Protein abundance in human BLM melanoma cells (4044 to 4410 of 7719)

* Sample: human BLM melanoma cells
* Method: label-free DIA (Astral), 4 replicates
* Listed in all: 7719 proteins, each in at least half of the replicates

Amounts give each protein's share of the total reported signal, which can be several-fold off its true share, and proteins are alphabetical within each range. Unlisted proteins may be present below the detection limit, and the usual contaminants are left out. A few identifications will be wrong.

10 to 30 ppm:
* AAK1
* AARS2
* ABCC4
* ABHD11
* ABRAXAS1
* ACBD5
* ACOT8
* ACTR5
* ADD1
* AFF4
* AFG2B
* AFTPH
* AGPAT4
* AKAP9
* AKT3
* ALDH4A1
* ANAPC10
* ANAPC2
* ANO10
* APPL1
* APPL2
* ARAP1
* ARFGAP3
* ARHGAP5
* ARHGEF18
* ARL6
* ARMC9
* ARRB1
* ASAH1
* ASCC2
* ATF7IP
* ATG2A
* ATG5
* ATL2
* ATP6V0A2
* ATXN3
* B3GAT3
* B4GALT1
* BAG1
* BASP1
* BICD1
* BMP2K
* BRD2
* BRD8
* BRF1
* BUB1B
* C8orf82
* CARMIL2
* CASP6
* CCZ1B/CCZ1
* CD276
* CDC26
* CDC42EP4
* CDCA3
* CDK12
* CDKN2AIP
* CDKN3
* CERS5
* CERT1
* CHD8
* CHM
* CHST14
* CIAO2B
* CLASRP
* CLN6
* CNNM3
* CNOT7
* CNPY4
* COG3
* COG7
* COG8
* COQ6
* CPT2
* CTDSPL2
* CTIF
* CUEDC2
* CUX1
* DCAF7
* DDX55
* DEGS1
* DENND10/DENND10P1
* DES
* DHX34
* DIAPH2
* DNAJB14
* DNAJC16
* DTX3L
* EHMT2
* EIF2AK4
* EIF2D
* EMC3
* EML2
* EPM2AIP1
* ERCC3
* ERCC4
* ERCC6
* ERMP1
* ETFDH
* EXD2
* EXOC6
* EXT2
* FAHD2A/FAHD2B
* FAM133B/FAM133A
* FAM210A
* FASTKD5
* FBXL18
* FBXO45
* FERMT1
* FLYWCH2
* FOCAD
* FOXJ3
* GABPB1
* GARS1
* GBP1
* GCC1
* GFPT2
* GGCX
* GLYR1
* GMFG
* GMPR2
* GOLM1
* GPALPP1
* GPX7
* GRM1
* GSDME
* GTF2H1
* GTF3C3
* GTPBP8
* HABP4
* HDAC6
* HDDC2
* HEATR5B
* HJURP
* HMOX1
* HNRNPCL1/HNRNPCL3/HNRNPCL4
* HSF1
* IBA57
* IFT81
* INPP1
* INTS7
* INTS9
* IRAK1
* IRF2BPL
* ITPRIP
* KBTBD4
* KCTD9
* KIDINS220
* KIF20B
* LAMTOR5
* LNPK
* LPCAT3
* LPIN1
* LRRK1
* LRSAM1
* LYPLAL1
* LYRM4
* MAEA
* MAP2K7
* MAPK9
* MAPRE2
* MAPRE3
* MARK3
* MARS2
* MBD4
* MBIP
* MCM3AP
* MED14
* MED23
* MED4
* MED8
* MFSD1
* MGME1
* MIEN1
* MKLN1
* MLLT11
* MPZL1
* MRPL42
* MRPS10
* MTERF3
* MTR
* MYLK
* MZT2B/MZT2A
* NAA20
* NAP1L5
* NAV3
* NBN
* NCBP2AS2
* NCOA6
* NCOR1
* NDUFAF1
* NDUFAF3
* NECAP2
* NEDD1
* NEK6
* NIT1
* NME3
* NMNAT1
* NOL12
* NRF1
* NRGN
* NSMAF
* NSUN7
* NT5C3B
* OBSL1
* OSTC
* PASK
* PAXBP1
* PCDHB2
* PCIF1
* PCM1
* PDE6D
* PDRG1
* PDSS1
* PEX16
* PEX5
* PHACTR4
* PHF14
* PHRF1
* PI4KB
* PIKFYVE
* PINX1
* PLEKHF2
* PNPLA6
* POFUT2
* POGLUT2
* POGZ
* POLR3B
* POP7
* PPIL2
* PPP1R37
* PPP2CB
* PPP4R2
* PRKACA
* PRPSAP2
* PRR11
* PTDSS1
* PTK7
* Q6ZSR9, Uncharacterized protein FLJ45252
* QRSL1
* QSOX1
* RAB24
* RAB29
* RABEP1
* RABGEF1
* RAC2
* RALBP1
* RALYL
* RANBP10
* RARS2
* RASAL2
* RBFOX2
* RBL1
* RBM33
* RBM45
* RCOR1
* RETSAT
* RICTOR
* RIOK3
* RIPOR1
* RMND5A
* RNASEH2C
* RNF123
* RNF138
* RNGTT
* RPS6KA4
* RRP36
* RTCA
* RUFY2
* RWDD4
* SCAMP4
* SEC22A
* SELENOF
* SETX
* SH3BP5L
* SIPA1
* SIRT2
* SKIC2
* SLC12A2
* SLC12A4
* SLC16A7
* SLC19A1
* SLC1A4
* SLC25A15
* SLC25A29
* SLC35B2
* SLC39A1
* SLC4A2
* SMARCA2
* SMG5
* SMG9
* SP1
* SP3
* SPAST
* SPECC1
* SRC
* SRGAP1
* SRPK2
* STARD7
* STAT6
* STX16
* SURF2
* SUZ12
* TACC1
* TAF5
* TARS2
* TBPL1
* TERF2
* TEX30
* TGFB1
* TGFBR1
* TIMM22
* TKFC
* TMEM209
* TMEM245
* TMF1
* TOLLIP
* TOM1
* TOP3B
* TPBG
* TPMT
* TPRG1L
* TPRKB
* TRAF7
* TRAPPC6B
* TRIM26
* TRIM3
* TRIM32
* TRMU
* TSC22D1
* TSC22D2
* TTI2
* TUBGCP3
* TYK2
* TYSND1
* UBE2J1
* UPF3B
* URGCP
* USE1
* USP11
* USP13
* USP25
* VAT1L
* VPS13A
* VPS18
* VPS28
* VPS33B
* VPS36
* VPS37A
* VPS51
* WDR20
* WDR89
* WFIKKN2
* WRAP53
* WRNIP1
* YES1
* YIPF1
* ZBTB8OS
* ZC3H13
* ZC3H7B
* ZC3HC1
* ZMYND11
* ZNF830
* ZNFX1
* ZNG1A/ZNG1B
* ZNHIT2
* ZNHIT3
* ZWILCH